# Defa22 – Alpha-defensin 22, Mus musculus

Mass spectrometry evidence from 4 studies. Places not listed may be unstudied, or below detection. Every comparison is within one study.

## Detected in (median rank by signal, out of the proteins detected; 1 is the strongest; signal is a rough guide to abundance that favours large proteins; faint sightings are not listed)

  Paneth cells (Mus musculus with Salmonella enterica): no. 6 of 4600 (1 study)
  Paneth cells: no. 7 of 4600 (1 study)
  small intestine epithelium: no. 17 of 4900 (1 study)
  small intestine: no. 39 of 6900 (1 study)
  cecal contents (microbial community with Mus musculus): no. 890 of 1800 (1 study)